Title: Rbcn-3B – Rabconnectin-3B, isoform A, Drosophila melanogaster

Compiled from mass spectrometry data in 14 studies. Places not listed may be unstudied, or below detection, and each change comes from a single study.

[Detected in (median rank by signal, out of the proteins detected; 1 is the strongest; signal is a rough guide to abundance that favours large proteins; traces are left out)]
* S2R+ cells | no. 590 of 4200 (1 study)
* head | no. 1000 of 5300 (3 studies, 600 to 1000)
* prepupa | no. 2200 of 6900 (1 study)
* midgut | no. 1400 of 2400 (1 study)
* larva | no. 2500 of 5100 (2 studies, 1800 to 3200)
* testis | no. 3600 of 5700 (1 study)

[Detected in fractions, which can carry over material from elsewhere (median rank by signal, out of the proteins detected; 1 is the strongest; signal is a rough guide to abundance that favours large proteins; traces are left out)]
* S2 cells, lipid droplets | no. 370 of 4100 (1 study)
* brain, mitochondria | no. 310 of 2000 (1 study)

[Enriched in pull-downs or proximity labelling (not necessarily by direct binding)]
* Sickie co-immunoprecipitation vs mCherry control — co-immunoprecipitates from Drosophila melanogaster tissue — quantified only in Sickie pull-down (n=3)
* active TurboID-Rab2 Q65L vs inactive TurboID-Rab2 S20N — streptavidin pull-downs of biotinylated proteins from flies with pan-neuronal expression of TurboID-Rab2 — 3.5x (n=4)
* anti-dCoREST pull-down vs IgG control — anti-dCoREST pull-downs from nuclear extracts of Drosophila melanogaster S2 cells — quantified only in anti-dCoREST (n=4)

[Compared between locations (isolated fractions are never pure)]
* jump muscle vs flight muscle — Drosophila melanogaster — 1.7x higher (n=2)